# luxS, S-ribosylhomocysteine lyase in Staphylococcus aureus

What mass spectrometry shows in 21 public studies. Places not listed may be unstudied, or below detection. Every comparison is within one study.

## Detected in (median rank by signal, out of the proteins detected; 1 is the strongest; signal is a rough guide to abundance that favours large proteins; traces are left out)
* cultured cells  rank 310 of 1400 (19 studies, middle half 270 to 400)

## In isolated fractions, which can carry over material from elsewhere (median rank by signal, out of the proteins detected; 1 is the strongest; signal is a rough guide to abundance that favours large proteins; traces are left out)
* cultured cells, culture medium  rank 280 of 1400 (1 study)

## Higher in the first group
* Staphylococcus aureus NCTC 8325 cells grown in B medium | sorafenib-resistant isolate (2nd) vs wild type | 1.5× (n=4)
* Staphylococcus aureus Newman cells recovered from titanium discs after 24 h | nanopillar surface NW-850-5 vs smooth titanium control surface | 1.7× (n=3)
* Staphylococcus aureus USA300 JE2 transposon mutants grown overnight in Todd Hewitt broth | Stk1 (pknB) disruption vs control sdrE disruption | 1.6× (n=4)
* secreted proteins from Staphylococcus aureus USA300 LAC cultures grown in TSB | 16 h vs 3 h of growth | 2.2× (n=4)

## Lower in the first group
* Staphylococcus aureus USA300 JE2 strains grown in Mueller-Hinton broth | monensin-resistant mutant 2 vs susceptible parent strain | 1.5× (n=2)
* Staphylococcus aureus USA300 JE2 strains grown in Mueller-Hinton broth | monensin-resistant mutant 3 vs susceptible parent strain | 1.4× (n=2)
* Staphylococcus aureus USA300 JE2 strains grown in Mueller-Hinton broth | monensin-resistant mutant 4 vs susceptible parent strain | 1.4× (n=2)
* Staphylococcus aureus JE2 (MRSA) cultures grown on agar | growth on bovine serum vs growth on BHI | 2.2× (n=5)
* Staphylococcus aureus JE2 (MRSA) cultures grown on agar | growth in milk vs growth on BHI | 9.4× (n=5)
* Staphylococcus aureus JE2 (MRSA) cultures grown on agar | growth in milk vs growth on bovine serum | 3.9× (n=5)